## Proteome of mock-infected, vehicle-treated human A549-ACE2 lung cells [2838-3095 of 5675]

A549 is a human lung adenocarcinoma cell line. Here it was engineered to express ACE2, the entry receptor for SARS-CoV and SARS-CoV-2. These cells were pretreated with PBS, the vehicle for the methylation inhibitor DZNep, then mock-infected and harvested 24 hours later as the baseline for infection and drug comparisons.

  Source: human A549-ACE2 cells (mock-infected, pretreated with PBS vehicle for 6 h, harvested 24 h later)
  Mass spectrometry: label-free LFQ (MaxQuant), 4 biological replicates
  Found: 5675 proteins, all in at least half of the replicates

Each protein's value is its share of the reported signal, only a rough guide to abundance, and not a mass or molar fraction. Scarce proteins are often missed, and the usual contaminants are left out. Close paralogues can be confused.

| rank | gene | protein id | description | amount (ppm) |
| --- | --- | --- | --- | --- |
| 2838 | RIC8A | Q9NPQ8 | Chaperone Ric-8A | 44 |
| 2839 | TAP1 | Q03518 | Antigen peptide transporter 1 | 44 |
| 2840 | CUL2 | Q13617 | Cullin-2 | 44 |
| 2841 | CTCF | P49711 | Transcriptional repressor CTCF | 44 |
| 2842 | MIEN1 | Q9BRT3 | Migration and invasion enhancer 1 | 43 |
| 2843 | RFTN1 | Q14699 | Raftlin | 43 |
| 2844 | WIPF2 | Q8TF74 | WAS/WASL-interacting protein family member 2 | 43 |
| 2845 | DNTTIP2 | Q5QJE6 | Deoxynucleotidyltransferase terminal-interacting protein 2 | 43 |
| 2846 | NUP50 | Q9UKX7 | Nuclear pore complex protein Nup50 | 43 |
| 2847 | CHCHD6 | Q9BRQ6 | MICOS complex subunit MIC25 | 43 |
| 2848 | GINS3 | Q9BRX5 | DNA replication complex GINS protein PSF3 | 43 |
| 2849 | ARHGAP17 | Q68EM7 | Rho GTPase-activating protein 17 | 43 |
| 2850 | MRPL50 | Q8N5N7 | Large ribosomal subunit protein mL50 | 43 |
| 2851 | MRPS9 | P82933 | Small ribosomal subunit protein uS9m | 43 |
| 2852 | UBE2H | P62256 | Ubiquitin-conjugating enzyme E2 H | 43 |
| 2853 | TRIP4 | Q15650 | Activating signal cointegrator 1 | 43 |
| 2854 | NCOA5 | Q9HCD5 | Nuclear receptor coactivator 5 | 43 |
| 2855 | VRK1 | Q99986 | Serine/threonine-protein kinase VRK1 | 43 |
| 2856 | CSTF3 | Q12996 | Cleavage stimulation factor subunit 3 | 43 |
| 2857 | GNS | P15586 | N-acetylglucosamine-6-sulfatase | 43 |
| 2858 | EXOSC2 | Q13868 | Exosome complex component RRP4 | 43 |
| 2859 | MRPL23 | Q16540 | Large ribosomal subunit protein uL23m | 43 |
| 2860 | XRCC1 | P18887 | DNA repair protein XRCC1 | 43 |
| 2861 | NDUFB9 | Q9Y6M9 | NADH dehydrogenase [ubiquinone] 1 beta subcomplex subunit 9 | 43 |
| 2862 | RIMOC1 | A6NDU8 | RAB7A-interacting MON1-CCZ1 complex subunit 1 | 43 |
| 2863 | PFDN4 | Q9NQP4 | Prefoldin subunit 4 | 43 |
| 2864 | GFUS | Q13630 | GDP-L-fucose synthase | 43 |
| 2865 | AP3S1 | Q92572 | AP-3 complex subunit sigma-1 | 43 |
| 2866 | RUFY1 | Q96T51 | RUN and FYVE domain-containing protein 1 | 43 |
| 2867 | CMC1 | Q7Z7K0 | COX assembly mitochondrial protein homolog | 43 |
| 2868 | POLD1 | P28340 | DNA polymerase delta catalytic subunit | 43 |
| 2869 | TNFRSF10A | O00220 | Tumor necrosis factor receptor superfamily member 10A | 43 |
| 2870 | CEBPB | P17676 | CCAAT/enhancer-binding protein beta | 43 |
| 2871 | TNFRSF1A | P19438 | Tumor necrosis factor receptor superfamily member 1A | 43 |
| 2872 | RAB34 | Q9BZG1 | Ras-related protein Rab-34 | 43 |
| 2873 | LACTB | P83111 | Serine beta-lactamase-like protein LACTB, mitochondrial | 43 |
| 2874 | MRPS5 | P82675 | Small ribosomal subunit protein uS5m | 43 |
| 2875 | LIMCH1 | Q9UPQ0 | LIM and calponin homology domains-containing protein 1 | 43 |
| 2876 | KDM3B | Q7LBC6 | Lysine-specific demethylase 3B | 43 |
| 2877 | TVP23B/TVP23C | Q9NYZ1 | Golgi apparatus membrane protein TVP23 homolog B | 43 |
| 2878 | KIF11 | P52732 | Kinesin-like protein KIF11 | 43 |
| 2879 | DNAJC11 | Q9NVH1 | DnaJ homolog subfamily C member 11 | 43 |
| 2880 | MMAB | Q96EY8 | Corrinoid adenosyltransferase MMAB | 43 |
| 2881 | DPH5 | Q9H2P9 | Diphthine methyl ester synthase | 43 |
| 2882 | POF1B | Q8WVV4 | Protein POF1B | 43 |
| 2883 | TBC1D10B | Q4KMP7 | TBC1 domain family member 10B | 43 |
| 2884 | CPSF2 | Q9P2I0 | Cleavage and polyadenylation specificity factor subunit 2 | 43 |
| 2885 | ADAM17 | P78536 | Disintegrin and metalloproteinase domain-containing protein 17 | 43 |
| 2886 | XAB2 | Q9HCS7 | Pre-mRNA-splicing factor SYF1 | 43 |
| 2887 | CCDC25 | Q86WR0 | Coiled-coil domain-containing protein 25 | 43 |
| 2888 | IPO8 | O15397 | Importin-8 | 43 |
| 2889 | FAT1 | Q14517 | Protocadherin Fat 1 | 43 |
| 2890 | SCLY | Q96I15 | Selenocysteine lyase | 43 |
| 2891 | TMTC3 | Q6ZXV5 | Protein O-mannosyl-transferase TMTC3 | 43 |
| 2892 | LHFPL2 | Q6ZUX7 | LHFPL tetraspan subfamily member 2 protein | 43 |
| 2893 | PLOD3 | O60568 | Multifunctional procollagen lysine hydroxylase and glycosyltransferase LH3 | 43 |
| 2894 | NDUFAF2 | Q8N183 | NADH dehydrogenase [ubiquinone] 1 alpha subcomplex assembly factor 2 | 43 |
| 2895 | ORC3 | Q9UBD5 | Origin recognition complex subunit 3 | 43 |
| 2896 | TSPAN4 | O14817 | Tetraspanin-4 | 42 |
| 2897 | THOC1 | Q96FV9 | THO complex subunit 1 | 42 |
| 2898 | RING1 | Q06587 | E3 ubiquitin-protein ligase RING1 | 42 |
| 2899 | SLC16A6 | O15403 | Monocarboxylate transporter 7 | 42 |
| 2900 | ARHGEF28 | Q8N1W1 | Rho guanine nucleotide exchange factor 28 | 42 |
| 2901 | KLC2 | Q9H0B6 | Kinesin light chain 2 | 42 |
| 2902 | HIP1 | O00291 | Huntingtin-interacting protein 1 | 42 |
| 2903 | SULT2B1 | O00204 | Sulfotransferase 2B1 | 42 |
| 2904 | UTP3 | Q9NQZ2 | Something about silencing protein 10 | 42 |
| 2905 | DENND10/DENND10P1 | Q8TCE6 | DENN domain-containing protein 10 | 42 |
| 2906 | RNASEH2C | Q8TDP1 | Ribonuclease H2 subunit C | 42 |
| 2907 | SDF2L1 | Q9HCN8 | Stromal cell-derived factor 2-like protein 1 | 42 |
| 2908 | EMC8 | O43402 | ER membrane protein complex subunit 8 | 42 |
| 2909 | THUMPD3 | Q9BV44 | tRNA (guanine(6)-N(2))-methyltransferase THUMP3 | 42 |
| 2910 | ALDH1A3 | P47895 | Retinaldehyde dehydrogenase 3 | 42 |
| 2911 | TMX3 | Q96JJ7 | Protein disulfide-isomerase TMX3 | 42 |
| 2912 | TTI1 | O43156 | TELO2-interacting protein 1 homolog | 42 |
| 2913 | ORMDL1 | Q9P0S3 | ORM1-like protein 1 | 42 |
| 2914 | EXOSC5 | Q9NQT4 | Exosome complex component RRP46 | 42 |
| 2915 | NDFIP2 | Q9NV92 | NEDD4 family-interacting protein 2 | 42 |
| 2916 | IPO11 | Q9UI26 | Importin-11 | 42 |
| 2917 | PRRC1 | Q96M27 | Protein PRRC1 | 42 |
| 2918 | RAD21 | O60216 | Double-strand-break repair protein rad21 homolog | 42 |
| 2919 | SETD3 | Q86TU7 | Actin-histidine N-methyltransferase | 42 |
| 2920 | CEP170 | Q5SW79 | Centrosomal protein of 170 kDa | 42 |
| 2921 | PIGT | Q969N2 | GPI-anchor transamidase component PIGT | 42 |
| 2922 | GUK1 | Q16774 | Guanylate kinase | 42 |
| 2923 | DDX52 | Q9Y2R4 | Probable ATP-dependent RNA helicase DDX52 | 42 |
| 2924 | TOM1L1 | O75674 | TOM1-like protein 1 | 42 |
| 2925 | CLNS1A | P54105 | Methylosome subunit pICln | 42 |
| 2926 | CGGBP1 | Q9UFW8 | CGG triplet repeat-binding protein 1 | 41 |
| 2927 | KIF4A | O95239 | Chromosome-associated kinesin KIF4A | 41 |
| 2928 | ABCF3 | Q9NUQ8 | ATP-binding cassette sub-family F member 3 | 41 |
| 2929 | MYADM | Q96S97 | Myeloid-associated differentiation marker | 41 |
| 2930 | HSF1 | Q00613 | Heat shock factor protein 1 | 41 |
| 2931 | RBCK1 | Q9BYM8 | RanBP-type and C3HC4-type zinc finger-containing protein 1 | 41 |
| 2932 | ACOX1 | Q15067 | Peroxisomal acyl-coenzyme A oxidase 1 | 41 |
| 2933 | ATP6V1D | Q9Y5K8 | V-type proton ATPase subunit D | 41 |
| 2934 | MRPL11 | Q9Y3B7 | Large ribosomal subunit protein uL11m | 41 |
| 2935 | FTO | Q9C0B1 | Alpha-ketoglutarate-dependent dioxygenase FTO | 41 |
| 2936 | DNAJB6 | O75190 | DnaJ homolog subfamily B member 6 | 41 |
| 2937 | DTX2 | Q86UW9 | Probable E3 ubiquitin-protein ligase DTX2 | 41 |
| 2938 | MRPL49 | Q13405 | Large ribosomal subunit protein mL49 | 41 |
| 2939 | ALG1 | Q9BT22 | Chitobiosyldiphosphodolichol beta-mannosyltransferase | 41 |
| 2940 | DHX29 | Q7Z478 | ATP-dependent RNA helicase DHX29 | 41 |
| 2941 | MTHFS | P49914 | 5-formyltetrahydrofolate cyclo-ligase | 41 |
| 2942 | CRIM1 | Q9NZV1 | Cysteine-rich motor neuron 1 protein | 41 |
| 2943 | ZFP91 | Q96JP5 | E3 ubiquitin-protein ligase ZFP91 | 41 |
| 2944 | AGTRAP | Q6RW13 | Type-1 angiotensin II receptor-associated protein | 41 |
| 2945 | EARS2 | Q5JPH6 | Nondiscriminating glutamyl-tRNA synthetase EARS2, mitochondrial | 41 |
| 2946 | OTUD6B | Q8N6M0 | Deubiquitinase OTUD6B | 41 |
| 2947 | DDX27 | Q96GQ7 | Probable ATP-dependent RNA helicase DDX27 | 41 |
| 2948 | ARSL | P51690 | Arylsulfatase L | 41 |
| 2949 | CERT1 | Q9Y5P4 | Ceramide transfer protein | 41 |
| 2950 | SCYL1 | Q96KG9 | N-terminal kinase-like protein | 41 |
| 2951 | DCTN4 | Q9UJW0 | Dynactin subunit 4 | 41 |
| 2952 | PRKAA1 | Q13131 | 5'-AMP-activated protein kinase catalytic subunit alpha-1 | 41 |
| 2953 | FA2H | Q7L5A8 | Fatty acid 2-hydroxylase | 41 |
| 2954 | ZW10 | O43264 | Centromere/kinetochore protein zw10 homolog | 41 |
| 2955 | PKP3 | Q9Y446 | Plakophilin-3 | 41 |
| 2956 | OGFR | Q9NZT2 | Opioid growth factor receptor | 41 |
| 2957 | ARID2 | Q68CP9 | AT-rich interactive domain-containing protein 2 | 41 |
| 2958 | RABGAP1 | Q9Y3P9 | Rab GTPase-activating protein 1 | 41 |
| 2959 | RBM24/RBM38 | Q9BX46 | RNA-binding protein 24 | 41 |
| 2960 | COA4 | Q9NYJ1 | Cytochrome c oxidase assembly factor 4 homolog, mitochondrial | 41 |
| 2961 | NOL9 | Q5SY16 | Polynucleotide 5'-hydroxyl-kinase NOL9 | 41 |
| 2962 | CADM1 | Q9BY67 | Cell adhesion molecule 1 | 41 |
| 2963 | PM20D2 | Q8IYS1 | Xaa-Arg dipeptidase | 41 |
| 2964 | MGLL | Q99685 | Monoglyceride lipase | 41 |
| 2965 | HAUS6 | Q7Z4H7 | HAUS augmin-like complex subunit 6 | 41 |
| 2966 | MT-ND5 | P03915 | NADH-ubiquinone oxidoreductase chain 5 | 41 |
| 2967 | REEP4 | Q9H6H4 | Receptor expression-enhancing protein 4 | 41 |
| 2968 | UBL4A | P11441 | Ubiquitin-like protein 4A | 41 |
| 2969 | TRIP11 | Q15643 | Thyroid receptor-interacting protein 11 | 41 |
| 2970 | CNOT2 | Q9NZN8 | CCR4-NOT transcription complex subunit 2 | 41 |
| 2971 | GOLGA5 | Q8TBA6 | Golgin subfamily A member 5 | 40 |
| 2972 | UHRF1 | Q96T88 | E3 ubiquitin-protein ligase UHRF1 | 40 |
| 2973 | SPG21 | Q9NZD8 | Maspardin | 40 |
| 2974 | GALNT1 | Q10472 | Polypeptide N-acetylgalactosaminyltransferase 1 | 40 |
| 2975 | STXBP2 | Q15833 | Syntaxin-binding protein 2 | 40 |
| 2976 | GMPR2 | Q9P2T1 | GMP reductase 2 | 40 |
| 2977 | GOLPH3 | Q9H4A6 | Golgi phosphoprotein 3 | 40 |
| 2978 | PRIM1 | P49642 | DNA primase small subunit | 40 |
| 2979 | PRPF3 | O43395 | U4/U6 small nuclear ribonucleoprotein Prp3 | 40 |
| 2980 | MRPL32 | Q9BYC8 | Large ribosomal subunit protein bL32m | 40 |
| 2981 | EXOC5 | O00471 | Exocyst complex component 5 | 40 |
| 2982 | SPEN | Q96T58 | Msx2-interacting protein | 40 |
| 2983 | PECR | Q9BY49 | Peroxisomal trans-2-enoyl-CoA reductase | 40 |
| 2984 | MTPAP | Q9NVV4 | Poly(A) RNA polymerase, mitochondrial | 40 |
| 2985 | MAD2L1 | Q13257 | Mitotic spindle assembly checkpoint protein MAD2A | 40 |
| 2986 | DKK1 | O94907 | Dickkopf-related protein 1 | 40 |
| 2987 | FMNL1 | O95466 | Formin-like protein 1 | 40 |
| 2988 | STX7 | O15400 | Syntaxin-7 | 40 |
| 2989 | IFNGR1 | P15260 | Interferon gamma receptor 1 | 40 |
| 2990 | MSRA | Q9UJ68 | Mitochondrial peptide methionine sulfoxide reductase | 40 |
| 2991 | HMG20A | Q9NP66 | High mobility group protein 20A | 40 |
| 2992 | MICU1 | Q9BPX6 | Calcium uptake protein 1, mitochondrial | 40 |
| 2993 | SCO2 | O43819 | Protein SCO2 homolog, mitochondrial | 40 |
| 2994 | CCNB1 | P14635 | G2/mitotic-specific cyclin-B1 | 40 |
| 2995 | CCDC50 | Q8IVM0 | Coiled-coil domain-containing protein 50 | 40 |
| 2996 | SNX17 | Q15036 | Sorting nexin-17 | 40 |
| 2997 | MFAP1 | P55081 | Microfibrillar-associated protein 1 | 40 |
| 2998 | RRP1 | P56182 | Ribosomal RNA processing protein 1 homolog A | 40 |
| 2999 | GLDC | P23378 | Glycine dehydrogenase (decarboxylating), mitochondrial | 40 |
| 3000 | CAPG | P40121 | Macrophage-capping protein | 40 |
| 3001 | LYRM7 | Q5U5X0 | Complex III assembly factor LYRM7 | 40 |
| 3002 | ADGRE5 | P48960 | Adhesion G protein-coupled receptor E5 | 40 |
| 3003 | LIN7C | Q9NUP9 | Protein lin-7 homolog C | 40 |
| 3004 | TLCD1 | Q96CP7 | TLC domain-containing protein 1 | 39 |
| 3005 | FAM241B | Q96D05 | Protein FAM241B | 39 |
| 3006 | VAC14 | Q08AM6 | Protein VAC14 homolog | 39 |
| 3007 | SIN3A | Q96ST3 | Paired amphipathic helix protein Sin3a | 39 |
| 3008 | CC2D1A | Q6P1N0 | Coiled-coil and C2 domain-containing protein 1A | 39 |
| 3009 | ZRANB2 | O95218 | Zinc finger Ran-binding domain-containing protein 2 | 39 |
| 3010 | PHF6 | Q8IWS0 | PHD finger protein 6 | 39 |
| 3011 | FNTA | P49354 | Protein farnesyltransferase/geranylgeranyltransferase type-1 subunit alpha | 39 |
| 3012 | VKORC1 | Q9BQB6 | Vitamin K epoxide reductase complex subunit 1 | 39 |
| 3013 | MRPL30 | Q8TCC3 | Large ribosomal subunit protein uL30m | 39 |
| 3014 | PCYT2 | Q99447 | Ethanolamine-phosphate cytidylyltransferase | 39 |
| 3015 | NDUFB1 | O75438 | NADH dehydrogenase [ubiquinone] 1 beta subcomplex subunit 1 | 39 |
| 3016 | HAX1 | O00165 | HCLS1-associated protein X-1 | 39 |
| 3017 | MRPS14 | O60783 | Small ribosomal subunit protein uS14m | 39 |
| 3018 | UAP1L1 | Q3KQV9 | UDP-N-acetylhexosamine pyrophosphorylase-like protein 1 | 39 |
| 3019 | COX15 | Q7KZN9 | Heme A synthase COX15 | 39 |
| 3020 | RIOX2 | Q8IUF8 | Ribosomal oxygenase 2 | 39 |
| 3021 | NRSN2 | Q9GZP1 | Neurensin-2 | 39 |
| 3022 | FAM83H | Q6ZRV2 | Protein FAM83H | 39 |
| 3023 | MORF4L1 | Q9UBU8 | Mortality factor 4-like protein 1 | 39 |
| 3024 | BPNT2 | Q9NX62 | Golgi-resident adenosine 3',5'-bisphosphate 3'-phosphatase | 39 |
| 3025 | ANKRD46 | Q86W74 | Ankyrin repeat domain-containing protein 46 | 39 |
| 3026 | AGPAT5 | Q9NUQ2 | 1-acyl-sn-glycerol-3-phosphate acyltransferase epsilon | 39 |
| 3027 | YME1L1 | Q96TA2 | ATP-dependent zinc metalloprotease YME1L1 | 39 |
| 3028 | MET | P08581 | Hepatocyte growth factor receptor | 39 |
| 3029 | CDKN2AIP | Q9NXV6 | CDKN2A-interacting protein | 39 |
| 3030 | SP3 | Q02447 | Transcription factor Sp3 | 39 |
| 3031 | MLF2 | Q15773 | Myeloid leukemia factor 2 | 39 |
| 3032 | POLR2M | Q6EEV4 | DNA-directed RNA polymerase II subunit GRINL1A, isoforms 4/5 | 39 |
| 3033 | FKBP8 | Q14318 | Peptidyl-prolyl cis-trans isomerase FKBP8 | 39 |
| 3034 | ZCCHC8 | Q6NZY4 | Zinc finger CCHC domain-containing protein 8 | 39 |
| 3035 | COIL | P38432 | Coilin | 39 |
| 3036 | MRRF | Q96E11 | Ribosome-recycling factor, mitochondrial | 39 |
| 3037 | SEC24D | O94855 | Protein transport protein Sec24D | 39 |
| 3038 | AGMAT | Q9BSE5 | Guanidino acid hydrolase, mitochondrial | 39 |
| 3039 | SNAP23 | O00161 | Synaptosomal-associated protein 23 | 39 |
| 3040 | CD38 | P28907 | ADP-ribosyl cyclase/cyclic ADP-ribose hydrolase 1 | 39 |
| 3041 | HDHD3 | Q9BSH5 | Haloacid dehalogenase-like hydrolase domain-containing protein 3 | 39 |
| 3042 | TMUB2 | Q71RG4 | Transmembrane and ubiquitin-like domain-containing protein 2 | 39 |
| 3043 | PPIE | Q9UNP9 | Peptidyl-prolyl cis-trans isomerase E | 39 |
| 3044 | BOLA3 | Q53S33 | BolA-like protein 3 | 39 |
| 3045 | TRIM65 | Q6PJ69 | E3 ubiquitin-protein ligase TRIM65 | 39 |
| 3046 | YIF1B | Q5BJH7 | Protein YIF1B | 39 |
| 3047 | GTF3C2 | Q8WUA4 | General transcription factor 3C polypeptide 2 | 39 |
| 3048 | FXN | Q16595 | Frataxin, mitochondrial | 39 |
| 3049 | STAG2 | Q8N3U4 | Cohesin subunit SA-2 | 39 |
| 3050 | LSS | P48449 | Lanosterol synthase | 39 |
| 3051 | EMC2 | Q15006 | ER membrane protein complex subunit 2 | 39 |
| 3052 | SHPK | Q9UHJ6 | Sedoheptulokinase | 39 |
| 3053 | RBFOX2/RBFOX1 | O43251 | RNA binding protein fox-1 homolog 2 | 39 |
| 3054 | ABCC4 | O15439 | ATP-binding cassette sub-family C member 4 | 39 |
| 3055 | RNF181 | Q9P0P0 | E3 ubiquitin-protein ligase RNF181 | 39 |
| 3056 | ELF3 | P78545 | ETS-related transcription factor Elf-3 | 39 |
| 3057 | LUZP1 | Q86V48 | Leucine zipper protein 1 | 39 |
| 3058 | TMEM30A | Q9NV96 | Cell cycle control protein 50A | 39 |
| 3059 | GCA | P28676 | Grancalcin | 39 |
| 3060 | BCS1L | Q9Y276 | Mitochondrial chaperone BCS1 | 39 |
| 3061 | RNF114 | Q9Y508 | E3 ubiquitin-protein ligase RNF114 | 39 |
| 3062 | PTDSS2 | Q9BVG9 | Phosphatidylserine synthase 2 | 39 |
| 3063 | PLPP2 | O43688 | Phospholipid phosphatase 2 | 39 |
| 3064 | TRIP10 | Q15642 | Cdc42-interacting protein 4 | 38 |
| 3065 | PPIL3 | Q9H2H8 | Peptidyl-prolyl cis-trans isomerase-like 3 | 38 |
| 3066 | INTS5 | Q6P9B9 | Integrator complex subunit 5 | 38 |
| 3067 | CARMIL1 | Q5VZK9 | F-actin-uncapping protein LRRC16A | 38 |
| 3068 | BCKDHA | P12694 | 2-oxoisovalerate dehydrogenase subunit alpha, mitochondrial | 38 |
| 3069 | NFKBIB | Q15653 | NF-kappa-B inhibitor beta | 38 |
| 3070 | DMD | P11532 | Dystrophin | 38 |
| 3071 | ADNP | Q9H2P0 | Activity-dependent neuroprotector homeobox protein | 38 |
| 3072 | ELMO1 | Q92556 | Engulfment and cell motility protein 1 | 38 |
| 3073 | IQGAP3 | Q86VI3 | Ras GTPase-activating-like protein IQGAP3 | 38 |
| 3074 | CASP7 | P55210 | Caspase-7 | 38 |
| 3075 | MRPL40 | Q9NQ50 | Large ribosomal subunit protein mL40 | 38 |
| 3076 | TMEM59 | Q9BXS4 | Transmembrane protein 59 | 38 |
| 3077 | UACA | Q9BZF9 | Uveal autoantigen with coiled-coil domains and ankyrin repeats | 38 |
| 3078 | MIA2 | Q96PC5 | Melanoma inhibitory activity protein 2 | 38 |
| 3079 | ZNF281 | Q9Y2X9 | Zinc finger protein 281 | 38 |
| 3080 | SLC26A2 | P50443 | Sulfate transporter | 38 |
| 3081 | TUBAL3 | A6NHL2 | Tubulin alpha chain-like 3 | 38 |
| 3082 | MPG | P29372 | DNA-3-methyladenine glycosylase | 38 |
| 3083 | RPRD1A | Q96P16 | Regulation of nuclear pre-mRNA domain-containing protein 1A | 38 |
| 3084 | TRIO | O75962 | Triple functional domain protein | 38 |
| 3085 | POLR2D | O15514 | DNA-directed RNA polymerase II subunit RPB4 | 38 |
| 3086 | RAB11A | P62491 | Ras-related protein Rab-11A | 38 |
| 3087 | MADD | Q8WXG6 | MAP kinase-activating death domain protein | 38 |
| 3088 | ELOVL1 | Q9BW60 | Very long chain fatty acid elongase 1 | 38 |
| 3089 | PPP1R2/PPP1R2B | P41236 | Protein phosphatase inhibitor 2 | 38 |
| 3090 | FAH | P16930 | Fumarylacetoacetase | 38 |
| 3091 | LIG3 | P49916 | DNA ligase 3 | 38 |
| 3092 | PPP2CB | P62714 | Serine/threonine-protein phosphatase 2A catalytic subunit beta isoform | 38 |
| 3093 | SURF6 | O75683 | Surfeit locus protein 6 | 38 |
| 3094 | IRF2BP1 | Q8IU81 | Interferon regulatory factor 2-binding protein 1 | 38 |
| 3095 | TPBG | Q13641 | Trophoblast glycoprotein | 38 |